Uncharacterized protein (LDBPK_321190), Leishmania donovani [E9BNM2]

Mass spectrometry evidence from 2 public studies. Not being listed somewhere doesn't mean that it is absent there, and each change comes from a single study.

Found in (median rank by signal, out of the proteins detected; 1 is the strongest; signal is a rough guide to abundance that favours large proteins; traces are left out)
axenic amastigotes [rank 1100 of 2500 (1 study)]
cultured cells [rank 3700 of 5800 (2 studies, 3500 to 3900)]

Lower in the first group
48 h putrescine starvation vs putrescine-supplemented 0 h [Leishmania donovani ornithine decarboxylase deletion (del-odc) promastigotes]: 1.5x (n=3)